Title: aspS Aspartate--tRNA(Asp/Asn) ligase, Bacillus subtilis [O32038]

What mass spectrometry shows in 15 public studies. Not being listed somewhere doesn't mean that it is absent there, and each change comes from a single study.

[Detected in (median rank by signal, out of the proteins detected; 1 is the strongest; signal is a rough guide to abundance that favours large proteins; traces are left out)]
- pellicle biofilm	no. 100 of 2500 (1 study)
- spores	no. 98 of 1500 (2 studies, 69 to 130)
- spores and germinating cells	no. 170 of 1500 (1 study)
- cultured cells	no. 180 of 1600 (9 studies, middle half 150 to 260)

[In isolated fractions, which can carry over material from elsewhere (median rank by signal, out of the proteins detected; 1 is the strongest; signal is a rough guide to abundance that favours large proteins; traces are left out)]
- cultured cells, cytosol	no. 130 of 930 (2 studies)
- cultured cells, soluble fraction	no. 240 of 1700 (1 study)

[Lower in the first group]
- 30 min at 54 °C vs before heat shock, ymcA deletion — Bacillus subtilis cultures grown in LB medium at 37 °C — 1.6-fold (n=3)
- 60 min at 54 °C vs before heat shock, ymcA deletion — Bacillus subtilis cultures grown in LB medium at 37 °C — 1.6-fold (n=3)
- 32 h vs 8 h of biofilm growth — pellicle biofilm of Bacillus subtilis NCIB 3610 — 1.5-fold (n=3)